**Collagen alpha-1(XV) chain (COL15A1) in Homo sapiens [P39059]**

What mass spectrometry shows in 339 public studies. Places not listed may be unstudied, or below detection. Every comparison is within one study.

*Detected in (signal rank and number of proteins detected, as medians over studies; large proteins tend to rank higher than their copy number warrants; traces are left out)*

- thoracic aorta: no. 140 of 6800 (1 study)
- choroid plexus organoids: no. 160 of 6300 (1 study)
- lentoid bodies: no. 200 of 8700 (1 study)
- outer annulus fibrosus: no. 83 of 1500 (1 study)
- arterial media: no. 66 of 670 (1 study)
- placental villi (Homo sapiens with Zika virus): no. 160 of 3200 (1 study)
- subcutaneous adipose tissue: no. 160 of 3100 (4 studies, 110 to 350)
- placental villi: no. 170 of 3200 (1 study)
- nucleus pulposus: no. 87 of 830 (1 study)
- amniotic fluid: no. 130 of 1700 (2 studies, 99 to 160)
- breast lobules: no. 99 of 900 (1 study)
- NP/inner annulus fibrosus: no. 100 of 990 (1 study)
- inner annulus fibrosus: no. 100 of 970 (1 study)
- urine: no. 100 of 810 (14 studies, middle half 84 to 140)
- vestibular schwannoma: no. 88 of 530 (1 study)
- peripheral nerve: no. 81 of 450 (1 study)
- aortic valve: no. 250 of 3800 (1 study)
- chorionic villi: no. 190 of 1500 (1 study)
- medulla-derived Silk-Ovarioids: no. 120 of 580 (1 study)
- high-grade glioma: no. 370 of 4600 (1 study)
- articular cartilage: no. 360 of 3800 (2 studies, 94 to 630)
- mitral valve: no. 260 of 1900 (2 studies, 250 to 260)
- coronary artery: no. 180 of 880 (1 study)
- annulus fibrosus: no. 60 of 100 (1 study)
- breast: no. 310 of 2600 (5 studies, 180 to 1100)
- cultured adipocytes: no. 470 of 6000 (1 study)
- left ventricle myocardium: no. 330 of 2700 (3 studies, 260 to 1200)
- exocrine pancreas: no. 570 of 6700 (1 study)
- cortex-derived Silk-Ovarioids: no. 170 of 580 (1 study)
- pancreatic islets: no. 580 of 6900 (1 study)
- visceral adipose tissue: no. 330 of 2300 (3 studies, 200 to 510)
- palmar fascia: no. 90 of 160 (1 study)
- synovial membrane: no. 600 of 7000 (1 study)
- carotid atherosclerotic plaque: no. 400 of 3000 (2 studies, 380 to 410)
- carotid artery: no. 340 of 2200 (1 study)
- dermis: no. 310 of 1800 (2 studies, 260 to 350)
- trigeminal ganglion: no. 360 of 2300 (1 study)
- femoral artery: no. 460 of 3600 (1 study)
- left ventricle: no. 550 of 5000 (5 studies, 410 to 1300)
- left atrial appendage: no. 370 of 2200 (1 study)
- right atrial appendage: no. 500 of 3900 (1 study)
- decidua: no. 350 of 1900 (1 study)
- appendix: no. 360 of 2000 (1 study)
- sonicate fluid: no. 430 of 2700 (1 study)
- heart: no. 440 of 2800 (5 studies, 270 to 900)
- nasal mucosa: no. 530 of 4000 (1 study)
- abdominal aorta: no. 210 of 600 (1 study)
- adrenal medulla: no. 430 of 2400 (1 study)
- myocardium: no. 470 of 2800 (1 study)
- paraganglioma: no. 550 of 3500 (1 study)
- interventricular septum: no. 690 of 5400 (1 study)
- thyroid gland: no. 610 of 4100 (2 studies, 490 to 730)
- RH36 cells: no. 630 of 4300 (1 study)
- uterosacral ligament: no. 290 of 870 (1 study)
- gastric tumor stroma: no. 380 of 1500 (1 study)
- sural nerve: no. 300 of 920 (1 study)
- esophagus: no. 760 of 5800 (3 studies, 600 to 1600)
- craniopharyngioma: no. 610 of 3600 (1 study)
- mammary gland: no. 340 of 950 (1 study)
- skeletal muscle: no. 520 of 2100 (17 studies, middle half 440 to 680)
- intestine: no. 580 of 2600 (1 study)
- fibroblastic foci: no. 510 of 2000 (2 studies)
- prostate: no. 580 of 2500 (4 studies, 400 to 2000)
- adrenal gland: no. 910 of 6300 (3 studies, 590 to 1400)
- midbrain organoids: no. 930 of 6300 (1 study)
- urinary bladder: no. 810 of 4600 (1 study)
- skeletal muscle fibers: no. 580 of 2200 (7 studies, 320 to 1200)
- pancreatic tumor: no. 910 of 5100 (4 studies, 810 to 940)
- skin: no. 750 of 3200 (10 studies, middle half 460 to 910)
- wound fluid: no. 370 of 750 (1 study)
- olfactory mucosa: no. 790 of 3300 (1 study)
- muscle-tendon tissue: no. 760 of 3000 (1 study)
- heart left ventricle: no. 770 of 3100 (5 studies, 410 to 1400)
- type 2 skeletal muscle fibers: no. 610 of 1900 (1 study)
- head and neck squamous cell carcinoma tumor: no. 1400 of 9200 (1 study)
- type 1 skeletal muscle fibers: no. 640 of 1900 (1 study)
- melanoma: no. 1200 of 6100 (2 studies, 840 to 1500)
- kidney: no. 860 of 3200 (7 studies, 570 to 1300)
- umbilical artery: no. 340 of 500 (1 study)
- pancreatic tumor stroma: no. 680 of 1900 (1 study)
- thyroid: no. 680 of 1900 (2 studies, 450 to 910)
- colon: no. 1000 of 4300 (8 studies, middle half 850 to 1300)
- meninges: no. 880 of 3100 (1 study)
- kidney tubulointerstitium: no. 1300 of 6800 (1 study)
- kidney tubules: no. 1100 of 5000 (1 study)
- kidney cortex: no. 1100 of 4600 (2 studies, 710 to 1600)
- soleus muscle: no. 1200 of 4700 (2 studies, 720 to 1600)
- left atrium: no. 1300 of 5300 (1 study)
- gastric tumor tissue immune cells: no. 710 of 1600 (1 study)
- lymph node perfusate: no. 680 of 1500 (1 study)
- mature scar: no. 670 of 1400 (1 study)
- colorectal tumor: no. 1100 of 4000 (5 studies, 1100 to 2700)
- lung: no. 1300 of 4700 (7 studies, 950 to 2500)
- follicular fluid: no. 580 of 980 (1 study)
- tubulointerstitium: no. 660 of 1300 (1 study)
- MRC-5 cells: no. 660 of 1300 (1 study)
- testis: no. 840 of 2000 (1 study)
- surgical drain fluid: no. 780 of 1700 (1 study)
- pancreas: no. 1200 of 3600 (6 studies, 200 to 2700)
- Burkitt lymphoma tumor: no. 1400 of 4900 (1 study)
- melanoma tumor: no. 1000 of 2700 (1 study)
- alveolar type 2 epithelial cells: no. 990 of 2600 (1 study)
- cerebrospinal fluid: no. 660 of 1100 (8 studies, middle half 460 to 740)
- colon organoids: no. 1600 of 6800 (1 study)
- BT-549 cells: no. 1500 of 5900 (4 studies, 1100 to 2400)
- skin dermal-epidermal junction: no. 600 of 920 (1 study)
- vertebra bone marrow: no. 1500 of 5400 (1 study)
- infrarenal aorta: no. 960 of 2300 (1 study)
- bone marrow mesenchymal stromal cells: no. 1400 of 4800 (2 studies, 1200 to 1700)
- pleura: no. 1600 of 5500 (1 study)
- ovarian carcinoma: no. 1400 of 4400 (1 study)
- pelvis bone marrow: no. 1600 of 5500 (1 study)
- temporal artery: no. 1400 of 4200 (1 study)
- amnion: no. 1000 of 2100 (1 study)
- placenta: no. 870 of 1600 (3 studies, 140 to 1000)
- dermal fibroblasts: no. 1700 of 5700 (3 studies, 1600 to 5800)
- pancreatic stroma: no. 1000 of 2000 (1 study)
- occipital artery: no. 1400 of 4200 (1 study)
- right atrium: no. 1700 of 5200 (2 studies, 1100 to 2200)
- skull bone marrow: no. 1500 of 4300 (1 study)
- colon mucosa: no. 1400 of 3700 (4 studies, 920 to 2000)
- pancreatic neuroendocrine neoplasm: no. 1900 of 7000 (1 study)
- drain fluid: no. 920 of 1500 (1 study)
- tumor: no. 1900 of 6200 (1 study)
- iris: no. 1300 of 2800 (1 study)
- right ventricle myocardium: no. 1300 of 2600 (1 study)
- liver metastasis: no. 2100 of 7000 (1 study)
- oral squamous cell carcinoma: no. 1700 of 4600 (1 study)
- cardiac organoids: no. 2100 of 6600 (1 study)
- iPSC-derived cardioids: no. 1800 of 4600 (1 study)
- exocrine pancreas parenchyma: no. 1300 of 2500 (1 study)
- breast tumor: no. 1600 of 3700 (6 studies, 1000 to 2600)
- tonsil: no. 1900 of 5000 (1 study)
- skull: no. 1800 of 4200 (2 studies, 880 to 2700)
- cytotrophoblast progenitor cells: no. 1500 of 2900 (1 study)
- rectal cancer: no. 1700 of 4000 (1 study)
- transplanted colon organoids: no. 2300 of 6700 (1 study)
- cerebral organoids: no. 2300 of 6800 (4 studies, 1500 to 5400)
- stem cell-derived cardiomyocyte aggregates: no. 1800 of 4000 (1 study)
- ovary: no. 1400 of 2300 (1 study)
- TIG-3 cells: no. 2400 of 6700 (1 study)
- lymph node: no. 1400 of 2000 (1 study)
- medulloblastoma: no. 2700 of 7700 (2 studies, 2400 to 3000)
- lung tumor: no. 2200 of 5100 (4 studies, 2100 to 3100)
- bile duct: no. 1700 of 2800 (2 studies, 540 to 2800)
- colon submucosa/wall: no. 1800 of 3000 (1 study)
- coronary artery smooth muscle cells: no. 1900 of 3400 (1 study)
- ascending colon: no. 1600 of 2300 (1 study)
- pelvis: no. 2500 of 5400 (1 study)
- ileum: no. 2000 of 3500 (1 study)
- medulloblastoma tumor: no. 3100 of 8300 (1 study)
- iPSC-derived endothelial cells: no. 2800 of 6700 (1 study)
- anus: no. 1700 of 2600 (1 study)
- Tig120 fibroblasts: no. 2100 of 3500 (1 study)
- articular chondrocytes: no. 3000 of 7200 (1 study)
- K562 cells: no. 3200 of 8200 (3 studies, 1500 to 4200)
- mesangial cells: no. 3000 of 6800 (1 study)
- KGN cells: no. 2500 of 4100 (1 study)
- mesenchymal stem cells: no. 3300 of 6800 (1 study)
- iPSC-derived cardiomyocytes: no. 3500 of 6500 (1 study)
- liver: no. 3100 of 5300 (6 studies, 1400 to 4500)
- vertebra: no. 3400 of 5700 (1 study)
- jejunal mucosa: no. 3800 of 6400 (1 study)
- astrocytes: no. 3600 of 5600 (1 study)
- metastatic pancreatic ductal adenocarcinoma tumor: no. 4000 of 7000 (1 study)
- ovarian tumor: no. 4200 of 7300 (3 studies, 1200 to 4300)
- astrocytes (Homo sapiens with Human immunodeficiency virus 1 with Severe acute respiratory syndrome coronavirus 2): no. 3700 of 5600 (1 study)
- astrocytes (Homo sapiens with Severe acute respiratory syndrome coronavirus 2): no. 3800 of 5600 (1 study)
- hepatic stellate cells: no. 4200 of 6400 (1 study)

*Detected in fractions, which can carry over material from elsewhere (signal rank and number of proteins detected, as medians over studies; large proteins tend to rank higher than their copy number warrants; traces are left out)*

- mesenchymal stromal cells, extracellular vesicles: no. 12 of 2200 (1 study)
- adipocytes, culture medium: no. 52 of 1600 (1 study)
- placenta, extracellular matrix: no. 55 of 1100 (1 study)
- adipose-derived mesenchymal stromal cells, culture medium: no. 130 of 3500 (2 studies, 49 to 220)
- urine, extracellular vesicles: no. 110 of 1400 (6 studies, 51 to 530)
- IMR-90 cells, culture medium: no. 55 of 270 (1 study)
- amniotic fluid, extracellular vesicles: no. 200 of 3400 (3 studies, 88 to 330)
- aortic valve, core matrisome extract: no. 93 of 740 (1 study)
- blood vessel organoids, secretome: no. 78 of 510 (1 study)
- iPSC-derived cardiomyocytes, culture medium: no. 160 of 1500 (1 study)
- palmar fascia, decellularized extracellular matrix: no. 87 of 430 (1 study)
- adipose-derived stem cells, culture medium: no. 120 of 700 (1 study)
- myotubes, culture medium: no. 220 of 2500 (1 study)
- MRC-5 cells, extracellular vesicles: no. 140 of 860 (2 studies, 47 to 230)
- cancer-associated fibroblasts, culture medium: no. 110 of 440 (1 study)
- skin, soluble ECM extract: no. 140 of 700 (1 study)
- amniotic fluid, depleted of abundant proteins (Homo sapiens with Human cytomegalovirus): no. 180 of 960 (1 study)
- iPSC-derived cardiac fibroblast matrix, decellularized extracellular matrix: no. 440 of 5700 (1 study)
- lung, insoluble fraction: no. 240 of 1400 (1 study)
- cerebral cortex, microvessels: no. 520 of 6100 (1 study)
- aorta, anion exchange late peak: no. 230 of 1200 (1 study)
- aorta, whole extract: no. 250 of 1200 (1 study)
- stem cells from human exfoliated deciduous teeth, culture medium: no. 360 of 2100 (1 study)
- adipocytes, mitochondria: no. 360 of 2000 (1 study)
- breast adipose tissue, extracellular vesicles: no. 420 of 2300 (1 study)
- bone marrow mesenchymal stromal cells, culture medium: no. 420 of 1900 (1 study)
- blood plasma, depleted of abundant proteins: no. 490 of 2000 (2 studies, 300 to 680)
- brain microvascular endothelial cells, extracellular vesicles: no. 440 of 1500 (1 study)

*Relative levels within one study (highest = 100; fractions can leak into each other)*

- BT-549 cells 100, HCC1569 cells 10, HCC1187 cells 9, HCC1937 cells 8, down to LCC2 cells 6
- BT-549 cells 100, HCC2157 cells 16, MDA-MB-453 cells 14, SUM185PE cells 13, down to MDA-MB-231 cells 11
- fibroblastic foci 100, mature scar 83, lung alveoli 33
- white adipose tissue 100, stromal vascular fraction 3
- gastric tumor stroma 100, gastric tumor tissue immune cells 41, gastric tumor tissue 32
- BT-549 cells 100, MCF10A cells 4, MDA-MB-231 cells 2
- fractions of aorta: whole extract 100, anion exchange late peak 98, anion exchange early peak 46
- fractions of aorta: anion exchange late peak 100, whole extract 27, heparin cation exchange peak 5

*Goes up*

- BT-549 triple-negative breast cancer cells vs non-tumorigenic MCF-10A cells — human BT-549 breast cancer cells vs human MCF-10A breast epithelial cells — 28x (n=9)
- colorectal cancer vs adenoma — colorectal carcinoma tissue vs colorectal adenoma tissue — 1.7x (n=30)
- conversion into adipocyte-like cells vs non-converted fibroblasts — normal human dermal fibroblasts cultured in vitro — quantified only in Adipocyte-like (n=6)
- embryoid bodies vs iPSCs — embryoid bodies differentiated from human hi12 iPSCs vs human hi12 induced pluripotent stem cells — 1.8x (n=3)
- HCMV infection (72 h) vs mock, in ZAP knockout cells — human HFF-1 foreskin fibroblasts — quantified only in KO HCMV 72h (n=4)
- replicative senescent vs proliferative, both ATP-supplemented — NP-40-insoluble fraction of human IMR90 lung fibroblasts — quantified only in Senescent ATP (n=4)
- replicative senescent vs proliferative, both ATP-supplemented — NP-40-soluble fraction of human IMR90 lung fibroblasts — 4.3x (n=4)
- replicative senescent vs proliferative — total lysate of human IMR90 lung fibroblasts — 2.8x (n=4)
- serum starvation (0.01% FBS, 1 day) vs complete medium — proliferative early-passage human IMR90 lung fibroblasts — quantified only in Starvation (n=3)
- replicative senescent vs proliferative cells — human IMR90 lung fibroblasts — quantified only in Senescent (n=4)
- replicative senescence vs proliferative — human IMR90 lung fibroblasts — 2.8x (n=4)
- replicative senescence vs proliferative, both treated with 8 uM Bortezomib for 4 h — human IMR90 lung fibroblasts — 2.8x (n=4)
- aneurysm tissue without thrombus vs control aorta — infrarenal abdominal aorta tissue from human adults — 2.3x (n=5)
- iPSC-derived endothelial cells (day 21) vs undifferentiated iPSCs — human iPSC-derived endothelial cells vs human induced pluripotent stem cells — quantified only in iEC (n=3)
- PMA vs untreated, in SNORD98-inactivated cells — human K562 cells with SNORD98 gene inactivated — quantified only in SNORD98 KO PMA (n=4)
- CDS2 knockout vs control sgRNA — human K562 leukemia cells — 1.8x (n=4)
- hepatocellular carcinoma tumor vs adjacent non-tumor tissue — liver tissue from patients with hepatocellular carcinoma — 2.8x (n=124)
- lymphocyte-rich hepatocellular carcinoma vs adjacent normal tissue — formalin-fixed paraffin-embedded liver tissue from patients with hepatocellular carcinoma — 7.1x (n=13)
- hepatocellular carcinoma tumor vs adjacent non-tumorous liver — immune cell-depleted cell pellets (tumor, hepatocyte and stromal cells) from liver tissue of patients with hepatocellular carcinoma — 3.9x (n=29)
- idiopathic pulmonary fibrosis vs control — lung tissue biopsies from adult patients — 2x (n=11)
- day 10 vs day 1 of differentiation, without IGF1 — primary human myotubes differentiated in culture from skeletal muscle myoblasts in serum-free medium — 20x (n=4)
- day 10 vs day 1 of differentiation, with IGF1 — primary human myotubes differentiated in culture from skeletal muscle myoblasts in serum-free medium — quantified only in +IGF1 day 10 (n=4)
- TGFb1 (20 ng/ml, 5 h) vs untreated, both with control siRNA — conditioned medium of immortalized Duchenne muscular dystrophy human myotubes — 3.7x (n=3)
- TGFb1 (20 ng/ml, 5 h) vs untreated, both with SETDB1 knockdown — conditioned medium of immortalized Duchenne muscular dystrophy human myotubes — 2.6x (n=3)
- STAU1 knockdown vs control — human RD embryonal rhabdomyosarcoma cells — 19x (n=3)
- 2 days after wounding vs 1 day after wounding — full-thickness skin biopsies from leg wounds of healthy older adults — 1.6x (n=14)
- 7 days after wounding vs 1 day after wounding — full-thickness skin biopsies from leg wounds of healthy older adults — 1.4x (n=14)

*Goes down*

- adrenocortical tumour vs normal adrenal tissue — adrenal gland tissue from children — 2.7x (n=32)
- about 31-33 weeks vs about 20 weeks of gestation — albumin-depleted amniotic fluid from pregnant women — 1.5x (n=7)
- term vs second trimester gestation — extracellular vesicles isolated from human amniotic fluid — 14x (n=6)
- triple-negative breast tumor vs matched adjacent non-tumor tissue — surgically resected breast tissue from patients with triple-negative breast cancer — 7.2x (n=9)
- colon tumour vs non-tumour mucosa — extracellular vesicles isolated from the interstitium of human colon tissue — 2.2x (n=10)
- primary colorectal cancer tumour vs normal colon tissue — formalin-fixed paraffin-embedded tissue from colorectal cancer patients — 1.6x (n=16)
- colorectal cancer tumor vs adjacent normal tissue — colon tissue from colorectal cancer patients — 2x (n=45)
- everolimus vs DMSO — CT5-3hTERT cancer-associated fibroblast spheroids — 1.8x (n=3)
- rosiglitazone vs solvent control — adipocytes differentiated in culture from stromal vascular fraction cells of human subcutaneous adipose tissue — 4.5x (n=7)
- Barrett's esophagus vs normal esophagus — esophageal biopsies from humans — 2.8x (n=5)
- Inflachromene (5 days) vs untreated — proliferative early-passage human IMR90 lung fibroblasts — quantified only in untreated (n=3)
- iPSC 201B7 vs parental dermal fibroblasts — human induced pluripotent stem cells 201B7 vs human dermal fibroblasts HDF1388 in culture — quantified only in Fibroblasts (n=3)
- imatinib-resistant K562IR vs imatinib-sensitive K562 — exosomes from human K562 chronic myeloid leukemia cells — 7.9x (n=5)
- hepatocellular carcinoma vs intrahepatic cholangiocarcinoma on normal liver — fresh-frozen tumour tissue from patients with liver or bile duct cancers — 3.2x (n=6)
- liver metastasis vs normal adjacent colon mucosa — liver tissue of patients with metastatic colorectal cancer vs colon tissue of patients with metastatic colorectal cancer — 3.8x (n=4)
- MDA-MB-231 triple-negative breast cancer cells vs non-tumorigenic MCF-10A cells — human MDA-MB-231 breast cancer cells vs human MCF-10A breast epithelial cells — 1.8x (n=9)
- baicalein vs control, both stimulated with TGF-β1 — human MRC-5 lung fibroblast cells — 1.7x (n=3)
- SETDB1 knockdown vs control siRNA, both with TGFb1 — conditioned medium of immortalized Duchenne muscular dystrophy human myotubes — 2.2x (n=3)
- HFrEF without right ventricular dysfunction vs non-failing donor hearts — right ventricular myocardium of human hearts — 1.8x (n=10)
- rosiglitazone vs DMSO (4 days) — in vitro differentiated human SGBS adipocytes — 2.4x (n=4)
- 10 µM TBBPA vs DMSO (4 days) — in vitro differentiated human SGBS adipocytes — 1.5x (n=4)
- 10 µM TBBPS vs DMSO (4 days) — in vitro differentiated human SGBS adipocytes — 2.5x (n=4)
- 10 µM TCBPA vs DMSO (4 days) — in vitro differentiated human SGBS adipocytes — 1.5x (n=4); this study has 6 more such comparisons
- retinoic acid in 10% FBS for 6 days vs undifferentiated — human SH-SY5Y neuroblastoma cells — 2.5x (n=3)
- retinoic acid then retinoic acid plus TPA in 10% FBS for 6 days vs undifferentiated — human SH-SY5Y neuroblastoma cells — 2.9x (n=3)
- retinoic acid in 3% FBS for 6 days vs undifferentiated — human SH-SY5Y neuroblastoma cells — 3.8x (n=3)
- retinoic acid then retinoic acid plus TPA in 3% FBS for 6 days vs undifferentiated — human SH-SY5Y neuroblastoma cells — 2.7x (n=3)
- periprosthetic joint infection vs non-infectious arthroplasty failure — sonicate fluid from arthroplasty components removed at revision surgery from people — 2.8x (n=24)
- CKD stage 3 vs healthy controls — urine of adult people — 5.3x (n=6)
- CKD stage 5 vs healthy controls — urine of adult people — 3.9x (n=6)
- CKD stage 5 vs CKD stage 1 — urine of adult people — 3.1x (n=9)
- recipients 4 weeks after transplantation vs donors before transplantation — urine of people in living kidney transplantation — 2.7x (n=23)
- reconditioning with whole blood vs decellularized — tissue-engineered human veins — 1.4x (n=15)

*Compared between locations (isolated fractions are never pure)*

- anion exchange early peak vs protein extract — guanidine-HCl extracts of thoracic aortic aneurysm tissue from patients — 2.1x lower (n=3)
- anion exchange late peak vs early peak — guanidine-HCl extracts of thoracic aortic aneurysm tissue from patients — 2.2x higher (n=3)
- anion exchange late peak vs protein extract — guanidine-HCl extracts of thoracic aortic aneurysm tissue from patients — 3.4x higher (n=4)
- heparin cation exchange peak vs protein extract — guanidine-HCl extracts of thoracic aortic aneurysm tissue from patients — 4.8x lower (n=4)
- EV-rich SEC fraction vs bulk protein SEC fraction — Homo sapiens ascites — 5.3x higher (n=12)
- isolated cerebral vessels vs bulk cortical tissue — cortical brain tissue of healthy adult humans — 82x higher (n=4)
- dermal stromal cell secretome vs adipose stromal cell secretome — Homo sapiens culture medium — 27x lower (n=3)
- fibroblastic focus vs adjacent alveoli — Homo sapiens — 3.1x higher (n=6)
- fibroblastic foci vs IPF alveoli — laser-capture microdissected formalin-fixed lung tissue from humans — 12x higher (n=12)
- tumor cell regions vs cancer-associated fibroblast regions — Homo sapiens — 3x lower (n=3)
- blood vessels vs alveoli — laser-microdissected formalin-fixed paraffin-embedded lung sections from people with idiopathic pulmonary fibrosis — 2.6x higher (n=3)
- extracellular vesicle fraction vs soluble factor fraction — serum-free conditioned medium of human MRC5 lung fibroblasts — 9.5x higher (n=5)
- stroma vs tumor epithelium — Homo sapiens — 6.3x higher (n=15)
- tumor cell compartment vs stroma compartment, primary tumor — Homo sapiens — 11x lower (n=12)
- fibroblast-like synoviocytes vs mesenchymal stromal cells — Homo sapiens — 16x lower (n=5)
- visceral vs subcutaneous adipose tissue — Homo sapiens — 1.5x lower (n=32)
- whole adipose tissue vs stromal vascular fraction — Homo sapiens — 36x higher (n=7)